**SNRPN upstream reading frame protein (SNURF) in Homo sapiens**

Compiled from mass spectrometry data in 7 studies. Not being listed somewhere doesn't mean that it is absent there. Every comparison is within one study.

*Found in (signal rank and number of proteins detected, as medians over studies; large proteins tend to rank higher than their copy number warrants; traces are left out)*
• Huh7 cells (Homo sapiens with Poliovirus): rank 1100 of 1800 (1 study)
• Huh7 cells (Homo sapiens with Zika virus): rank 1200 of 1800 (1 study)
• Huh7 cells (Homo sapiens with Dengue virus): rank 1200 of 1800 (1 study)
• induced pluripotent stem cells: rank 4500 of 7000 (2 studies, 4400 to 4600)

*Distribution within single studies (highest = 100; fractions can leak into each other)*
• MOLT-4 cells 100, Jurkat cells 96, COG-LL-332h cells 84, Kasumi-9 cells 84, down to NALL-1 cells 26

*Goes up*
• polysomes isolated from human Huh7 cells | poliovirus (4 h) vs mock | 2.2× (n=3)
• human IMR90 lung fibroblasts | 8 uM Bortezomib (4 h) vs untreated, proliferative cells | 3.6× (n=4)

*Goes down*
• 10-week cortical organoids differentiated from human induced pluripotent stem cells vs human induced pluripotent stem cells (UCLiOO017-A-1 line) | cortical organoids (IDMA medium) vs undifferentiated iPSCs | quantified only in iPSC (n=3)
• embryoid bodies differentiated from human hi12 iPSCs vs human hi12 induced pluripotent stem cells | embryoid bodies vs iPSCs | 1.9× (n=3)
• human IMR90 lung fibroblasts | replicative senescence vs proliferative, both treated with 8 uM Bortezomib for 4 h | 1.6× (n=4)

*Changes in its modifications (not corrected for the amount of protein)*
• S32 phosphorylation (Q9Y675): human HepG2 cells | 10% serum (10 min) vs untreated | 1.9× higher (n=4)
• S32 phosphorylation (Q9Y675): human ML-1 cells | 10% serum (10 min) vs untreated | 1.7× higher (n=4)
• S34 phosphorylation (Q9Y675): human NCI-H358 lung cancer cells | MRTX1257 (24 h) vs DMSO | 1.9× lower (n=4)